**Proteins of microdissected stroma surrounding healthy acinar tissue in human pancreatic ductal adenocarcinoma resections (rows 1–533 of 5338)**

Connective tissue regions next to histologically healthy exocrine glands were microdissected from formalin-fixed, paraffin-embedded resections of untreated pancreatic ductal adenocarcinoma. Pancreatic stroma is made up of fibroblasts, vessels, immune cells and extracellular matrix.

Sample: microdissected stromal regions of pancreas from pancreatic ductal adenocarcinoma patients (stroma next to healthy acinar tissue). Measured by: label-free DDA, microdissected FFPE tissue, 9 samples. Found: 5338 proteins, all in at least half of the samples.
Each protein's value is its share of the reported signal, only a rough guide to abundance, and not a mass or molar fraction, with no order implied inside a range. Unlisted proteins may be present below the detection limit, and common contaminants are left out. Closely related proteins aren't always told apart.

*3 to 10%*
ACTB (Actin, cytoplasmic 1); ALB (Albumin).

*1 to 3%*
COL12A1 (Collagen alpha-1(XII) chain); COL1A1 (Collagen alpha-1(I) chain); COL1A2 (Collagen alpha-2(I) chain); COL6A3 (Collagen alpha-3(VI) chain); HBA1 (Hemoglobin subunit alpha); HBB (Hemoglobin subunit beta); POSTN (Periostin); VIM (Vimentin).

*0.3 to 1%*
A2M (Alpha-2-macroglobulin); ACTA1 (Actin, alpha skeletal muscle); ACTN4 (Alpha-actinin-4); AHNAK (Neuroblast differentiation-associated protein AHNAK); ALDH6A1 (Methylmalonate-semialdehyde/malonate-semialdehyde dehydrogenase [acylating], mitochondrial); ANXA2 (Annexin A2); APOA1 (Apolipoprotein A-I); C3 (Complement C3); CLTC (Clathrin heavy chain 1); COL14A1 (Collagen alpha-1(XIV) chain); COL6A1 (Collagen alpha-1(VI) chain); COL6A2 (Collagen alpha-2(VI) chain); CPA1 (Carboxypeptidase A1); CPB1 (Carboxypeptidase B); EEF1A1 (Elongation factor 1-alpha 1); FBN1 (Fibrillin-1); FGA (Fibrinogen alpha chain); FGB (Fibrinogen beta chain); FGG (Fibrinogen gamma chain); FLNA (Filamin-A); FN1 (Fibronectin); GAPDH (Glyceraldehyde-3-phosphate dehydrogenase); H2AC20 (Histone H2A type 2-C); H2BC5 (Histone H2B type 1-D); H4C1 (Histone H4); HSP90B1 (Endoplasmin); HSPG2 (Basement membrane-specific heparan sulfate proteoglycan core protein).
IGHA1 (Immunoglobulin heavy constant alpha 1); KRT18 (Keratin, type I cytoskeletal 18); KRT19 (Keratin, type I cytoskeletal 19); LAMB2 (Laminin subunit beta-2); LAMC1 (Laminin subunit gamma-1); LAP3 (Cytosol aminopeptidase); LMNA (Prelamin-A/C); LUM (Lumican); MYH9 (Myosin-9); P0DOX5 (Immunoglobulin gamma-1 heavy chain); PDIA3 (Protein disulfide-isomerase A3); PLEC (Plectin); PRSS1 (Serine protease 1); RPS11 (Small ribosomal subunit protein uS17); SND1 (Staphylococcal nuclease domain-containing protein 1); TF (Serotransferrin); TUBA1C (Tubulin alpha-1C chain); YWHAH (14-3-3 protein eta).

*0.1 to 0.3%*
ACAD10 (Acyl-CoA dehydrogenase family member 10); ACTN1 (Alpha-actinin-1); ADH1B (All-trans-retinol dehydrogenase [NAD(+)] ADH1B); AGRN (Agrin); AHNAK2 (Protein AHNAK2); ALDH1A1 (Aldehyde dehydrogenase 1A1); ALDOA (Fructose-bisphosphate aldolase A); ANXA1 (Annexin A1); ANXA4 (Annexin A4); ANXA5 (Annexin A5); ANXA6 (Annexin A6); ATP5F1A (ATP synthase F(1) complex subunit alpha, mitochondrial); ATP5F1B (ATP synthase F(1) complex subunit beta, mitochondrial); BGN (Biglycan); C4B (Complement C4-B); CANX (Calnexin); CBR1 (Carbonyl reductase [NADPH] 1); COL15A1 (Collagen alpha-1(XV) chain); COL3A1 (Collagen alpha-1(III) chain); CPA2 (Carboxypeptidase A2); CPT1A (Carnitine O-palmitoyltransferase 1, liver isoform); CSE1L (Exportin-2); CTSD (Cathepsin D); DCN (Decorin); DEFA1 (Neutrophil defensin 1); DES (Desmin); DPYSL3 (Dihydropyrimidinase-related protein 3); DSP (Desmoplakin).
DYNC1H1 (Cytoplasmic dynein 1 heavy chain 1); EEF2 (Elongation factor 2); EMILIN1 (EMILIN-1); ENO1 (Alpha-enolase); ERMP1 (Endoplasmic reticulum metallopeptidase 1); FBLN1 (Fibulin-1); FBP1 (Fructose-1,6-bisphosphatase 1); FLNB (Filamin-B); GANAB (Neutral alpha-glucosidase AB); GATM (Glycine amidinotransferase, mitochondrial); GSN (Gelsolin); H1-4 (Histone H1.4); H3C1 (Histone H3.1); HEBP2 (Heme-binding protein 2); HKDC1 (Hexokinase HKDC1); HLA-DPB1 (HLA class II histocompatibility antigen, DP beta 1 chain); HNRNPA2B1 (Heterogeneous nuclear ribonucleoproteins A2/B1); HNRNPC (Heterogeneous nuclear ribonucleoproteins C1/C2); HNRNPM (Heterogeneous nuclear ribonucleoprotein M); HP (Haptoglobin); HPX (Hemopexin); HSP90AA1 (Heat shock protein HSP 90-alpha); HSP90AB1 (Heat shock protein HSP 90-beta); HSPA5 (Endoplasmic reticulum chaperone BiP); HSPA8 (Heat shock cognate 71 kDa protein); HSPB1 (Heat shock protein beta-1); IBA57 (Iron-sulfur cluster assembly factor IBA57, mitochondrial); IGHM (Immunoglobulin heavy constant mu).
IKBIP (Inhibitor of nuclear factor kappa-B kinase-interacting protein); IQGAP1 (Ras GTPase-activating-like protein IQGAP1); KRT8 (Keratin, type II cytoskeletal 8); LDHA (L-lactate dehydrogenase A chain); MSN (Moesin); MYH10 (Myosin-10); MYH11 (Myosin-11); MYH14 (Myosin-14); MYL6 (Myosin light polypeptide 6); NOP58 (Nucleolar protein 58); OGN (Mimecan); P0DOX7 (Immunoglobulin kappa light chain); P4HB (Protein disulfide-isomerase); PDCD6IP (Programmed cell death 6-interacting protein); PDIA2 (Protein disulfide-isomerase A2); PEBP1 (Phosphatidylethanolamine-binding protein 1); PFN1 (Profilin-1); PGK1 (Phosphoglycerate kinase 1); PKM (Pyruvate kinase PKM); PNLIP (Pancreatic triacylglycerol lipase); PPIA (Peptidyl-prolyl cis-trans isomerase A); PRDX1 (Peroxiredoxin-1); PRELP (Prolargin); PSME2 (Proteasome activator complex subunit 2); RPS27A (Ubiquitin-ribosomal protein eS31 fusion protein); RRBP1 (Ribosome-binding protein 1); S100A6 (Protein S100-A6); S100A9 (Protein S100-A9).
SERPINA1 (Alpha-1-antitrypsin); SERPINA3 (Alpha-1-antichymotrypsin); SPTAN1 (Spectrin alpha chain, non-erythrocytic 1); SPTBN1 (Spectrin beta chain, non-erythrocytic 1); TAGLN (Transgelin); TGM2 (Protein-glutamine gamma-glutamyltransferase 2); TLN1 (Talin-1); TPI1 (Triosephosphate isomerase); TPM1 (Tropomyosin alpha-1 chain); TPM4 (Tropomyosin alpha-4 chain); TUBB (Tubulin beta chain); TUBB4B (Tubulin beta-4B chain); VCAN (Versican core protein); VCL (Vinculin); YWHAE (14-3-3 protein epsilon).

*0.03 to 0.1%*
ABLIM1 (Actin-binding LIM protein 1); ACO1 (Cytoplasmic aconitate hydratase); ACO2 (Aconitate hydratase, mitochondrial); ACTG2 (Actin, gamma-enteric smooth muscle); ACTR3 (Actin-related protein 3); ADAR (Double-stranded RNA-specific adenosine deaminase); AEBP1 (Adipocyte enhancer-binding protein 1); AKAP17A (A-kinase anchor protein 17A); AKR1B1 (Aldo-keto reductase family 1 member B1); ALDH2 (Aldehyde dehydrogenase, mitochondrial); AMBP (Protein AMBP); AMY2A (Pancreatic alpha-amylase); ANXA3 (Annexin A3); APCS (Serum amyloid P-component); APOA4 (Apolipoprotein A-IV); APOB (Apolipoprotein B-100).
APOL2 (Apolipoprotein L2); ARF3 (ADP-ribosylation factor 3); ARPC2 (Actin-related protein 2/3 complex subunit 2); ASPH (Aspartyl/asparaginyl beta-hydroxylase); ASPN (Asporin); ATP1A1 (Sodium/potassium-transporting ATPase subunit alpha-1); ATP2A2 (Sarcoplasmic/endoplasmic reticulum calcium ATPase 2); BLVRB (Flavin reductase (NADPH)); C4BPA (C4b-binding protein alpha chain); C5 (Complement C5); CA1 (Carbonic anhydrase 1); CALD1 (Caldesmon); CALR (Calreticulin); CAND1 (Cullin-associated NEDD8-dissociated protein 1); CAP1 (Adenylyl cyclase-associated protein 1); CAPG (Macrophage-capping protein).
CAPN1 (Calpain-1 catalytic subunit); CAPZB (F-actin-capping protein subunit beta); CAT (Catalase); CAVIN1 (Caveolae-associated protein 1); CEACAM6 (Cell adhesion molecule CEACAM6); CEL (Bile salt-activated lipase); CELA2A (Chymotrypsin-like elastase family member 2A); CELA3A (Chymotrypsin-like elastase family member 3A); CFB (Complement factor B); CFH (Complement factor H); CFL1 (Cofilin-1); CKAP4 (Cytoskeleton-associated protein 4); CLCA1 (Calcium-activated chloride channel regulator 1); CLU (Clusterin); CNDP2 (Cytosolic non-specific dipeptidase); CNN1 (Calponin-1).
COL18A1 (Collagen alpha-1(XVIII) chain); COL4A1 (Collagen alpha-1(IV) chain); COL4A2 (Collagen alpha-2(IV) chain); COPA (Coatomer subunit alpha); COPB2 (Coatomer subunit beta'); CORO1A (Coronin-1A); COTL1 (Coactosin-like protein); COX6C (Cytochrome c oxidase subunit 6C); CP (Ceruloplasmin); CPA3 (Mast cell carboxypeptidase A); CRYZ (Quinone oxidoreductase); CTRB1 (Chymotrypsinogen B); CTRC (Chymotrypsin-C); CTSB (Cathepsin B); CTSG (Cathepsin G); CYRIB (CYFIP-related Rac1 interactor B).
DDAH2 (Putative hydrolase DDAH2); DGAT1 (Diacylglycerol O-acyltransferase 1); DHX9 (ATP-dependent RNA helicase A); DPT (Dermatopontin); DPYSL2 (Dihydropyrimidinase-related protein 2); EEF1G (Elongation factor 1-gamma); EFEMP1 (EGF-containing fibulin-like extracellular matrix protein 1); EIF4A1 (Eukaryotic initiation factor 4A-I); ELN (Elastin); EMC7 (Endoplasmic reticulum membrane protein complex subunit 7); EPRS1 (Bifunctional glutamate/proline--tRNA ligase); ERP44 (Endoplasmic reticulum resident protein 44); ESYT2 (Extended synaptotagmin-2); EZR (Ezrin); F13A1 (Coagulation factor XIII A chain); FAHD1 (Oxaloacetate tautomerase FAHD1, mitochondrial).
FASN (Fatty acid synthase); FBLN2 (Fibulin-2); FBLN5 (Fibulin-5); FLNC (Filamin-C); FTH1 (Ferritin heavy chain); FTL (Ferritin light chain); GC (Vitamin D-binding protein); GDI2 (Rab GDP dissociation inhibitor beta); GNAI2 (Guanine nucleotide-binding protein G(i) subunit alpha-2); GNB1 (Guanine nucleotide-binding protein G(I)/G(S)/G(T) subunit beta-1); GP2 (Pancreatic secretory granule membrane major glycoprotein GP2); GPD1L (Glycerol-3-phosphate dehydrogenase 1-like protein); GPI (Glucose-6-phosphate isomerase); GSTP1 (Glutathione S-transferase P); GSTT1 (Glutathione S-transferase theta-1); H1-0 (Histone H1.0).
H1-5 (Histone H1.5); HADHA (Trifunctional enzyme subunit alpha, mitochondrial); HBD (Hemoglobin subunit delta); HDLBP (Vigilin); HK1 (Hexokinase-1); HNRNPA1 (Heterogeneous nuclear ribonucleoprotein A1); HNRNPA3 (Heterogeneous nuclear ribonucleoprotein A3); HNRNPK (Heterogeneous nuclear ribonucleoprotein K); HNRNPU (Heterogeneous nuclear ribonucleoprotein U); HSPA1B (Heat shock 70 kDa protein 1B); HSPA9 (Stress-70 protein, mitochondrial); HSPB6 (Heat shock protein beta-6); HSPD1 (60 kDa heat shock protein, mitochondrial); HSPE1 (10 kDa heat shock protein, mitochondrial); HYOU1 (Hypoxia up-regulated protein 1); IDH2 (Isocitrate dehydrogenase [NADP], mitochondrial).
IGHG3 (Immunoglobulin heavy constant gamma 3); IGHG4 (Immunoglobulin heavy constant gamma 4); IGKC (Immunoglobulin kappa constant); IGLL5 (Immunoglobulin lambda-like polypeptide 5); ILF3 (Interleukin enhancer-binding factor 3); ITIH1 (Inter-alpha-trypsin inhibitor heavy chain H1); ITIH2 (Inter-alpha-trypsin inhibitor heavy chain H2); ITIH4 (Inter-alpha-trypsin inhibitor heavy chain H4); JUP (Junction plakoglobin); KBTBD11 (Kelch repeat and BTB domain-containing protein 11); KPNB1 (Importin subunit beta-1); KRT7 (Keratin, type II cytoskeletal 7); LAMA2 (Laminin subunit alpha-2); LAMA5 (Laminin subunit alpha-5); LAMB1 (Laminin subunit beta-1); LARP4B (La-related protein 4B).
LCP1 (Plastin-2); LDHB (L-lactate dehydrogenase B chain); LGALS1 (Galectin-1); LGALS3 (Galectin-3); LMNB1 (Lamin-B1); LMNB2 (Lamin-B2); LRP1 (Prolow-density lipoprotein receptor-related protein 1); LSR (Lipolysis-stimulated lipoprotein receptor); LTF (Lactotransferrin); MAPK1 (Mitogen-activated protein kinase 1); MDH1 (Malate dehydrogenase, cytoplasmic); MDH2 (Malate dehydrogenase, mitochondrial); MFAP2 (Microfibrillar-associated protein 2); MFAP4 (Microfibril-associated glycoprotein 4); MLKL (Mixed lineage kinase domain-like protein); MPO (Myeloperoxidase).
MTHFD1 (C-1-tetrahydrofolate synthase, cytoplasmic); MUC5AC (Mucin-5AC); MVP (Major vault protein); MYL9 (Myosin regulatory light polypeptide 9); MYO18A (Unconventional myosin-XVIIIa); MYO1C (Unconventional myosin-Ic); MYO1D (Unconventional myosin-Id); MYOF (Myoferlin); NAP1L4 (Nucleosome assembly protein 1-like 4); NCL (Nucleolin); NDUFV1 (NADH dehydrogenase [ubiquinone] flavoprotein 1, mitochondrial); NID1 (Nidogen-1); NID2 (Nidogen-2); NME2 (Nucleoside diphosphate kinase B); NPEPPS (Puromycin-sensitive aminopeptidase); NSUN2 (RNA cytosine C(5)-methyltransferase NSUN2).
NUP107 (Nuclear pore complex protein Nup107); OPLAH (5-oxoprolinase); ORM2 (Alpha-1-acid glycoprotein 2); PA2G4 (Proliferation-associated protein 2G4); PALLD (Palladin); PCBP1 (Poly(rC)-binding protein 1); PDAP1 (28 kDa heat- and acid-stable phosphoprotein); PDIA4 (Protein disulfide-isomerase A4); PDIA6 (Protein disulfide-isomerase A6); PGAM1 (Phosphoglycerate mutase 1); PGM1 (Phosphoglucomutase-1); PHB1 (Prohibitin 1); PLCB1 (1-phosphatidylinositol 4,5-bisphosphate phosphodiesterase beta-1); PLG (Plasminogen); PLXNB2 (Plexin-B2); PML (Protein PML).
POTEE (POTE ankyrin domain family member E); PPIB (Peptidyl-prolyl cis-trans isomerase B); PPP2R1A (Serine/threonine-protein phosphatase 2A 65 kDa regulatory subunit A alpha isoform); PRDX2 (Peroxiredoxin-2); PRDX4 (Peroxiredoxin-4); PRDX6 (Peroxiredoxin-6); PREP (Prolyl endopeptidase); PRKACB (cAMP-dependent protein kinase catalytic subunit beta); PRKDC (DNA-dependent protein kinase catalytic subunit); PRSS2 (Trypsin-2); PSAP (Prosaposin); PSME1 (Proteasome activator complex subunit 1); PTGFRN (Prostaglandin F2 receptor negative regulator); PYGB (Glycogen phosphorylase, brain form); RAC1 (Ras-related C3 botulinum toxin substrate 1); RACK1 (Small ribosomal subunit protein RACK1).
RDH14 (Retinol dehydrogenase 14); REG1A (Lithostathine-1-alpha); RHOA (Transforming protein RhoA); RPL15 (Large ribosomal subunit protein eL15); RPL18 (Large ribosomal subunit protein eL18); RPL3 (Large ribosomal subunit protein uL3); RPL4 (Large ribosomal subunit protein uL4); RPL5 (Large ribosomal subunit protein uL18); RPL6 (Large ribosomal subunit protein eL6); RPL7 (Large ribosomal subunit protein uL30); RPL7A (Large ribosomal subunit protein eL8); RPN1 (Dolichyl-diphosphooligosaccharide--protein glycosyltransferase subunit 1); RPS14 (Small ribosomal subunit protein uS11); RPS16 (Small ribosomal subunit protein uS9); RPS18 (Small ribosomal subunit protein uS13); RPS2 (Small ribosomal subunit protein uS5).
RPS3 (Small ribosomal subunit protein uS3); RPS4X (Small ribosomal subunit protein eS4, X isoform); RPS7 (Small ribosomal subunit protein eS7); RPS9 (Small ribosomal subunit protein uS4); RPSA (Small ribosomal subunit protein uS2); S100A4 (Protein S100-A4); SAMHD1 (Deoxynucleoside triphosphate triphosphohydrolase SAMHD1); SART1 (U4/U6.U5 tri-snRNP-associated protein 1); SEC31A (Protein transport protein Sec31A); SELENBP1 (Methanethiol oxidase); SEPTIN11 (Septin-11); SEPTIN2 (Septin-2); SERPINB1 (Leukocyte elastase inhibitor); SERPINC1 (Antithrombin-III); SERPINF1 (Pigment epithelium-derived factor); SERPINH1 (Serpin H1).
SFPQ (Splicing factor, proline- and glutamine-rich); SFXN3 (Sideroflexin-3); SGSH (N-sulphoglucosamine sulphohydrolase); SLC25A5 (ADP/ATP translocase 2); SNRNP200 (U5 small nuclear ribonucleoprotein 200 kDa helicase); SPRYD4 (SPRY domain-containing protein 4); SRP72 (Signal recognition particle subunit SRP72); SRSF4 (Serine/arginine-rich splicing factor 4); SYNE2 (Nesprin-2); TAGLN2 (Transgelin-2); TALDO1 (Transaldolase); TGFBI (Transforming growth factor-beta-induced protein ig-h3); THBS1 (Thrombospondin-1); TIMP3 (Metalloproteinase inhibitor 3); TKT (Transketolase); TNXB (Tenascin-X).
TPM3 (Tropomyosin alpha-3 chain); TPR (Nucleoprotein TPR); TPSAB1 (Tryptase alpha/beta-1); TUFM (Elongation factor Tu, mitochondrial); TXNDC5 (Thioredoxin domain-containing protein 5); TYMP (Thymidine phosphorylase); UBA1 (Ubiquitin-like modifier-activating enzyme 1); UBA6 (Ubiquitin-like modifier-activating enzyme 6); UBE2K (Ubiquitin-conjugating enzyme E2 K); UQCRC1 (Cytochrome b-c1 complex subunit 1, mitochondrial); UQCRQ (Cytochrome b-c1 complex subunit 8); USH1C (Harmonin); USO1 (General vesicular transport factor p115); VARS1 (Valine--tRNA ligase); VAT1 (Synaptic vesicle membrane protein VAT-1 homolog); VCP (Transitional endoplasmic reticulum ATPase).
VTN (Vitronectin); WDR1 (WD repeat-containing protein 1); XRCC6 (X-ray repair cross-complementing protein 6); YWHAZ (14-3-3 protein zeta/delta).

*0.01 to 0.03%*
AARS1 (Alanine--tRNA ligase, cytoplasmic); ABCD1 (ATP-binding cassette sub-family D member 1); ACADVL (Very long-chain specific acyl-CoA dehydrogenase, mitochondrial); ACLY (ATP-citrate synthase); ACTR2 (Actin-related protein 2); ADH5 (Alcohol dehydrogenase class-3); AHCY (Adenosylhomocysteinase); AKAP12 (A-kinase anchor protein 12); AKR1A1 (Aldo-keto reductase family 1 member A1); AOC3 (Amine oxidase [copper-containing] 3); AP2A1 (AP-2 complex subunit alpha-1); APOE (Apolipoprotein E); ARHGAP1 (Rho GTPase-activating protein 1); ARHGDIA (Rho GDP-dissociation inhibitor 1); ATIC (Bifunctional purine biosynthesis protein ATIC); ATP6V1A (V-type proton ATPase catalytic subunit A); AZGP1 (Zinc-alpha-2-glycoprotein); C9 (Complement component C9); CALB2 (Calretinin); CAVIN3 (Caveolae-associated protein 3); CCT2 (T-complex protein 1 subunit beta); CCT3 (T-complex protein 1 subunit gamma); CCT5 (T-complex protein 1 subunit epsilon); CCT8 (T-complex protein 1 subunit theta); CLIC1 (Chloride intracellular channel protein 1).
CMA1 (Chymase); CNN3 (Calponin-3); COPB1 (Coatomer subunit beta); CPNE3 (Copine-3); CRYL1 (Lambda-crystallin homolog); CYB5R3 (NADH-cytochrome b5 reductase 3); CYFIP1 (Cytoplasmic FMR1-interacting protein 1); DDX17 (Probable ATP-dependent RNA helicase DDX17); DDX39B (Spliceosome RNA helicase DDX39B); DDX3X (ATP-dependent RNA helicase DDX3X); DNAJC8 (DnaJ homolog subfamily C member 8); DPP3 (Dipeptidyl peptidase 3); DSTN (Destrin); EEA1 (Early endosome antigen 1); EEF1D (Elongation factor 1-delta); EHD2 (EH domain-containing protein 2); EIF3A (Eukaryotic translation initiation factor 3 subunit A); EPB41L2 (Band 4.1-like protein 2); EPHX1 (Epoxide hydrolase 1); F2 (Prothrombin); GARS1 (Glycine--tRNA ligase); GLUD1 (Glutamate dehydrogenase 1, mitochondrial); GSTO1 (Glutathione S-transferase omega-1); HADHB (Trifunctional enzyme subunit beta, mitochondrial); HEXB (Beta-hexosaminidase subunit beta).
HLA-DRA (HLA class II histocompatibility antigen, DR alpha chain); HP1BP3 (Heterochromatin protein 1-binding protein 3); HRG (Histidine-rich glycoprotein); HSD17B10 (3-hydroxyacyl-CoA dehydrogenase type-2); IDH1 (Isocitrate dehydrogenase [NADP] cytoplasmic); ILK (Scaffold protein ILK); IMMT (MICOS complex subunit MIC60); ITPR3 (Inositol 1,4,5-trisphosphate-gated calcium channel ITPR3); KCTD12 (BTB/POZ domain-containing protein KCTD12); LASP1 (LIM and SH3 domain protein 1); LTA4H (Leukotriene A-4 hydrolase); MACROH2A1 (Core histone macro-H2A.1); MIF (Macrophage migration inhibitory factor); MOGS (Mannosyl-oligosaccharide glucosidase); MXRA5 (Matrix-remodeling-associated protein 5); NONO (Non-POU domain-containing octamer-binding protein); NPM1 (Nucleophosmin); NUMA1 (Nuclear mitotic apparatus protein 1); OLFM4 (Olfactomedin-4); OLFML1 (Olfactomedin-like protein 1); PARK7 (Parkinson disease protein 7); PDE4D (3',5'-cyclic-AMP phosphodiesterase 4D); PFKP (ATP-dependent 6-phosphofructokinase, platelet type); PGM2 (Phosphopentomutase); PGM3 (Phosphoacetylglucosamine mutase).
PICALM (Phosphatidylinositol-binding clathrin assembly protein); PLS3 (Plastin-3); PNLIPRP2 (Pancreatic lipase-related protein 2); PPL (Periplakin); PRKCSH (Glucosidase 2 subunit beta); PTGIS (Prostacyclin synthase); PTPN11 (Tyrosine-protein phosphatase non-receptor type 11); PTPRC (Receptor-type tyrosine-protein phosphatase C); RAB1A (Ras-related protein Rab-1A); RNPEP (Aminopeptidase B); RPL27 (Large ribosomal subunit protein eL27); RPLP0 (Large ribosomal subunit protein uL10); RPN2 (Dolichyl-diphosphooligosaccharide--protein glycosyltransferase subunit 2); RPS13 (Small ribosomal subunit protein uS15); RPS20 (Small ribosomal subunit protein uS10); RPS3A (Small ribosomal subunit protein eS1); RTCB (RNA-splicing ligase RtcB homolog); SEC61A1 (Protein transport protein Sec61 subunit alpha isoform 1); SEPTIN7 (Septin-7); SERPINB6 (Serpin B6); SERPING1 (Plasma protease C1 inhibitor); SF3B1 (Splicing factor 3B subunit 1); SFN (14-3-3 protein sigma); SOD2 (Superoxide dismutase [Mn], mitochondrial); SQSTM1 (Sequestosome-1).
SRSF1 (Serine/arginine-rich splicing factor 1); STOML2 (Stomatin-like protein 2, mitochondrial); STRN4 (Striatin-4); STT3A (Dolichyl-diphosphooligosaccharide--protein glycosyltransferase subunit STT3A); SUCLG2 (Succinate--CoA ligase [GDP-forming] subunit beta, mitochondrial); SYNCRIP (Heterogeneous nuclear ribonucleoprotein Q); TCP1 (T-complex protein 1 subunit alpha); TNS1 (Tensin-1); TTR (Transthyretin); UGGT1 (UDP-glucose:glycoprotein glucosyltransferase 1); UGP2 (UTP--glucose-1-phosphate uridylyltransferase); UQCRFS1 (Cytochrome b-c1 complex subunit Rieske, mitochondrial); UTRN (Utrophin); VPS35 (Vacuolar protein sorting-associated protein 35); XRCC5 (X-ray repair cross-complementing protein 5); YARS1 (Tyrosine--tRNA ligase, cytoplasmic); YBX1 (Y-box-binding protein 1); YWHAB (14-3-3 protein beta/alpha); YWHAG (14-3-3 protein gamma).

Collagens I, VI, XII and XIV, periostin, fibrillin-1, lumican and basement membrane proteins (laminins, perlecan) reflect the extracellular matrix. Albumin, hemoglobin, transferrin, alpha-2-macroglobulin, complement C3 and immunoglobulin come from blood and interstitial fluid. Carboxypeptidase B indicates minor carry-over of neighbouring acinar tissue.